Mus musculus Poc1b, POC1 centriolar protein homolog B

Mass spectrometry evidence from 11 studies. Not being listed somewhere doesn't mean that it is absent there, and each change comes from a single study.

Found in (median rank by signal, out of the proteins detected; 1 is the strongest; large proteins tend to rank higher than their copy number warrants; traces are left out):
• bone marrow inflammatory monocytes | rank 2700 of 6700 (1 study)
• CD4+ T cells | rank 3200 of 7100 (2 studies, 2500 to 3900)
• pelvis | rank 3400 of 6100 (1 study)
• forearm bone | rank 3600 of 6400 (1 study)
• lung | rank 3900 of 7400 (2 studies, 1600 to 6300)
• femur | rank 3800 of 6200 (1 study)
• B cells | rank 3900 of 6000 (1 study)
• microglia | rank 5200 of 8300 (2 studies, 4800 to 5600)

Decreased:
• primary B cells from mouse lymph nodes, activated in culture | LPS + IL-4 stimulation vs naive | 4x (n=3)
• primary B cells from mouse lymph nodes | activated vs naive | 5.8x (n=3)
• CD19+ B cells sorted from lymph nodes of adult C57BL/6 mice | LPS and IL-4 (24 h) vs naive | 2.7x (n=3)
• B cells purified from lymph nodes of adult C57BL/6 mice | anti-CD40 (40 h) vs naive | 2.2x (n=3)
• B cells purified from lymph nodes of adult C57BL/6 mice | anti-CD40 + IL-4 (40 h) vs naive | 8.5x (n=3)
• B cells purified from lymph nodes of adult C57BL/6 mice | anti-IgM (40 h) vs naive | 12x (n=3)
• B cells purified from lymph nodes of adult C57BL/6 mice | anti-IgM + IL-4 (40 h) vs naive | quantified only in naive (n=3)
• CD8+ T cells from wild-type mice | CD3/CD28 stimulation for 48 h vs not stimulated, Foxk1 knockout | 2.2x (n=4)

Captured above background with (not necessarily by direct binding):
• anti-HA pull-downs from mouse B3 pre-B cells | HA-IKZF1 wild-type pull-down vs control cells pull-down | quantified only in IKZF1 wild type (n=3)